## VIT_08s0056g00810 – GrpE protein homolog, Vitis vinifera [F6HMV2]

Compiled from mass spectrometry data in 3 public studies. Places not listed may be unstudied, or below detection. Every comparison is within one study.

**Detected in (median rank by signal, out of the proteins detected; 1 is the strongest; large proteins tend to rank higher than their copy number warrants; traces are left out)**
leaf | no. 250 of 2900 (1 study)
leaf (Vitis vinifera with Grapevine red blotch virus) | no. 280 of 3000 (1 study)
young leaf (Vitis vinifera with Grapevine red blotch virus) | no. 260 of 2400 (1 study)
young leaf | no. 260 of 2400 (1 study)
berry mesocarp | no. 450 of 1400 (1 study)
leaf petiole | no. 970 of 3900 (1 study)
leaf petiole (Vitis vinifera with Grapevine red blotch virus) | no. 1100 of 4000 (1 study)
berry skin | no. 640 of 940 (1 study)

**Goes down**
berry mesocarp of Niagara Rosada grapevine; veraison vs pre-veraison: 2.4× (n=3)
berry mesocarp of Niagara Rosada grapevine; post-veraison vs pre-veraison: 2.8× (n=3)